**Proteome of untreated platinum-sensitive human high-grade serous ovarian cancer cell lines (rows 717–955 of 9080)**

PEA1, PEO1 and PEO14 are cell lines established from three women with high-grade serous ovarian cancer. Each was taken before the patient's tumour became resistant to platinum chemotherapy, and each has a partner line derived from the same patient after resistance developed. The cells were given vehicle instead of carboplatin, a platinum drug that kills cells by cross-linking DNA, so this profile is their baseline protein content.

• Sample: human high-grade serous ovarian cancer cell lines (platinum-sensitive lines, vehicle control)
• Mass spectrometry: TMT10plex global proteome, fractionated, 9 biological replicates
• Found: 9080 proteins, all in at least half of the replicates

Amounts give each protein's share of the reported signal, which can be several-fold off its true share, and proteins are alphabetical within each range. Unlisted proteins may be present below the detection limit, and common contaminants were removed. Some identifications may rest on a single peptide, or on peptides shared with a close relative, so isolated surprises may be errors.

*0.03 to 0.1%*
• CCAR1
• RPS15A
• TRMT10C
• UGDH

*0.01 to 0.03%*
• ABCF2
• ACAA2
• ACSL3
• ACSL4
• ADAM9
• AFG3L2
• AIFM1
• AKR1A1
• ALDH1A3
• ANK3
• ANXA3
• AP2M1
• AP3B1
• API5
• AQR
• ARHGAP1
• ARHGEF1
• ARID1A
• ARPC1B
• ARPC2
• ASPH
• ATG7
• ATL3
• ATP6V1C1
• ATR
• ATRX
• ATXN2L
• BAIAP2
• BANF1
• BAZ1A
• BOD1L1
• BRD4
• BRIX1
• BTF3
• CAB39
• CAMSAP2
• CAPRIN1
• CARS1
• CAVIN1
• CEP170
• CHAMP1
• CHERP
• CLIC4
• CLINT1
• CNP
• COL12A1
• CORO1B
• COTL1
• CPSF1
• CTNNB1
• CTSB
• CUL4A
• CUL4B
• CYRIB
• DCTN2
• DDX24
• DDX39B
• DDX42
• DHX29
• DHX36
• DIS3L2
• DKC1
• DLGAP5
• DNAJA2
• DNAJC7
• DPYSL2
• DTYMK
• EDC4
• EHD1
• EHD4
• EIF2B3
• EMC1
• EML4
• EPS15L1
• ERBIN
• ERC1
• ERCC6L
• EXOC4
• EXOSC10
• FANCI
• FEN1
• FERMT2
• FTSJ3
• GAK
• GLG1
• GLOD4
• GLS
• GOLGA3
• GSS
• GSTO1
• HDAC2
• HERC2
• HGS
• HK2
• HNRNPF
• HNRNPH2
• HNRNPH3
• HNRNPUL1
• HPRT1
• HSD17B4
• HTT
• IDH1
• KDM1A
• KIFBP
• L1CAM
• LIG1
• LMNB2
• LMO7
• LRRC59
• MAP2
• MARCKS
• MAT2A
• MDC1
• MDH1
• MTA2
• MTDH
• MVP
• MYO1E
• NBAS
• NCAPG
• NCBP1
• NFKB1
• NIBAN2
• NIPBL
• NOL8
• NPLOC4
• NSD2
• NSFL1C
• NT5E
• NUCB1
• NUDT5
• NUP160
• NUP188
• OPTN
• OSBP
• OXCT1
• P4HA1
• PAPSS1
• PARD3
• PARK7
• PCBP2
• PCNT
• PDIA6
• PDLIM7
• PFAS
• PFKL
• PGM2
• PGM2L1
• PIK3R4
• PLAA
• PLCB4
• PLCG1
• PLS1
• PLXNB2
• POLD1
• POLR3A
• PPP5C
• PPP6R3
• PRDX2
• PRMT5
• PRPF19
• PRPF40A
• PSMA1
• PSMA5
• PSMA6
• PSMD12
• PSME3
• PTK7
• PTPN11
• PUM3
• RAB3GAP1
• RAB5C
• RAB6A
• RABGAP1
• RAD50
• RAI14
• RBM12
• RBM28
• RCC2
• RCN1
• RDX
• RECQL
• RNF20
• RNH1
• RPL10
• RPL30
• RPLP0
• RPS13
• RPS16
• RPS23
• RPS24
• RPS6KA3
• RPS9
• RRP1B
• SBDS
• SEC23IP
• SEC24C
• SEPTIN2
• SF1
• SIN3A
• SKP1
• SLC3A2
• SMARCC2
• SMG1
• SNRNP70
• SRP54
• SRPK2
• SRSF1
• STAG2
• STAT3
• STAU1
• TAGLN
• TBRG4
• TFG
• THOC2
• TIMM44
• TMPO
• TNPO3
• TPD52L2
• TUBB1
• UAP1
• UBAP2L
• UMPS
• USP47
• VAPA
• VCPIP1
• VDAC3
• VIRMA
• VPS35
• VWA8
• WASHC5
• XRN1
• YWHAG
• ZC3H14
• ZC3HAV1